# Anionic brain lipids in Atp13a2 knockout versus wild-type mice

ATP13A2 is a transporter that exports polyamines from endolysosomes; its loss causes lysosomal dysfunction and is linked to Parkinson's disease and related disorders. Cortex and hippocampus from homozygous Atp13a2 knockout mice and wild-type controls, aged 4.5 or 15 months and of both sexes, were profiled with a targeted negative-mode lipid panel. The panel includes bis(monoacylglycero)phosphate (BMP), a lysosomal phospholipid that supports lipid-degrading enzymes.

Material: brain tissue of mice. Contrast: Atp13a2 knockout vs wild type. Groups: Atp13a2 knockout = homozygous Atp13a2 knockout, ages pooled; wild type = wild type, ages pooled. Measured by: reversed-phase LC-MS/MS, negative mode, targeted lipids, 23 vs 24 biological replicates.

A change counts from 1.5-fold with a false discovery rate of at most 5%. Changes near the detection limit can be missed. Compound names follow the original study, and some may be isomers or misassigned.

Of 86 compounds compared, 1 was higher and none lower in “Atp13a2 knockout” than in “wild type”.

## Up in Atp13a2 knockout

| compound | factor |
| --- | --- |
| BMP 16:1_16:1 | 3.3-fold |

The species that rises is a BMP, a lipid housed in late endosomes and lysosomes, fitting a secondary build-up of lysosomal lipid when polyamines accumulate. The two ages are combined, so age-dependent differences are not separated here.